Effect of b2-DHFR import clogging on proteins co-purifying with Utp18-GFP in baker's yeast

Utp18-GFP was isolated on GFP-Trap beads from Saccharomyces cerevisiae either after 5 h of galactose-induced b2-DHFR expression or from cells carrying an empty vector. The b2-DHFR fusion blocks the mitochondrial import machinery, causing mitochondrial precursor proteins to accumulate outside the organelle. Utp18 is a subunit of the UTP-B module of the nucleolar small-subunit processome.

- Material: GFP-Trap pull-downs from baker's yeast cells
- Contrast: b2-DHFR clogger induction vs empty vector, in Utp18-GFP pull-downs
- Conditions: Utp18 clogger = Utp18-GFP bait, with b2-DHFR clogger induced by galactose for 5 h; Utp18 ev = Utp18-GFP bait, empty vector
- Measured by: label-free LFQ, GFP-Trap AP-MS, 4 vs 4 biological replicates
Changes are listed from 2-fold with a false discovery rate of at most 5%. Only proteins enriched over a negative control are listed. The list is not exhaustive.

Of 1064 proteins compared, 17 were higher and 15 lower in “Utp18 clogger” than in “Utp18 ev”.

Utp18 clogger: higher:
- HSP78 (Heat shock protein 78, mitochondrial) [P33416]; 7.9x, 4/4 agree
- SHM1 (Serine hydroxymethyltransferase, mitochondrial) [P37292]; 6.5x, 4/4 agree
- SSA4 (Heat shock protein SSA4) [P22202]; 5.8x, 4/4 agree
- MGM101 (Mitochondrial genome maintenance protein MGM101) [P32787]; 4.7x, 4/4 agree
- HSP60 (Heat shock protein 60, mitochondrial) [P19882]; 3x, 4/4 agree
- MDJ1 (DnaJ homolog 1, mitochondrial) [P35191]; 3x, 4/4 agree
- POX1 (Acyl-coenzyme A oxidase) [P13711]; 2.9x, 4/4 agree
- LYS12 (Homoisocitrate dehydrogenase, mitochondrial) [P40495]; 2.8x, 4/4 agree
- AIM24 (Altered inheritance of mitochondria protein 24, mitochondrial) [P47127]; 2.7x, 4/4 agree
- GSC2 (1,3-beta-glucan synthase component GSC2) [P40989]; 2.1x, 4/4 agree
- MSS116 (ATP-dependent RNA helicase MSS116, mitochondrial) [P15424]; 2.1x, 4/4 agree

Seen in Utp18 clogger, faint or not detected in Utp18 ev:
- DEP1 (Transcriptional regulatory protein DEP1) [P31385]; 4/4 replicates
- XDJ1 (DnaJ protein homolog XDJ1) [P39102]; 4/4 replicates
- PZF1 (Transcription factor IIIA) [P39933]; 4/4 replicates
- SCT1 (Glycerol-3-phosphate O-acyltransferase 1) [P32784]; 4/4 replicates
- YKT6 (Synaptobrevin homolog YKT6) [P36015]; 4/4 replicates
- PNT1 (Pentamidine resistance factor, mitochondrial) [P38969]; 4/4 replicates

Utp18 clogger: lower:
- RTT101 (Cullin-8) [P47050]; 3.6x, 4/4 agree
- YHR033W (Uncharacterized protein YHR033W) [P38690]; 3.3x, 2/2 agree
- CRT10 (Protein CRT10) [Q08226]; 3.2x, 4/4 agree
- MMS1 (E3 ubiquitin-protein ligase linker protein MMS1) [Q06211]; 3.2x, 4/4 agree
- NHP6A (Non-histone chromosomal protein 6A) [P11632]; 3x, 4/4 agree
- SHP1 (UBX domain-containing protein 1) [P34223]; 2.4x, 4/4 agree
- IFA38 (Very-long-chain 3-oxoacyl-CoA reductase) [P38286]; 2.3x, 4/4 agree
- MDL1 (ATP-dependent permease MDL1, mitochondrial) [P33310]; 2.3x, 4/4 agree
- LEU4 (2-isopropylmalate synthase) [P06208]; 2.2x, 4/4 agree
- CDC48 (Cell division control protein 48) [P25694]; 2.2x, 4/4 agree
- ESF2 (Pre-rRNA-processing protein ESF2) [P53743]; 2.1x, 4/4 agree
- RRP12 (Ribosomal RNA-processing protein 12) [Q12754]; 2x, 4/4 agree

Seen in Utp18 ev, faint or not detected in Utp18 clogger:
- SIP3 (Membrane-anchored lipid-binding protein SIP3) [P38717]; 4/4 replicates
- MPT5 (Suppressor protein MPT5) [P39016]; 4/4 replicates
- PUP2 (Proteasome subunit alpha type-5) [P32379]; 4/4 replicates

Clogging mainly increases the recovery of mitochondrial proteins, among them the chaperones Hsp78, Hsp60 and Mdj1 and the enzymes Shm1 and Lys12, along with the cytosolic heat-shock protein Ssa4. A similar shift appears in pull-downs with free GFP and other baits. It therefore probably reflects the general build-up of these precursors rather than specific binding to Utp18.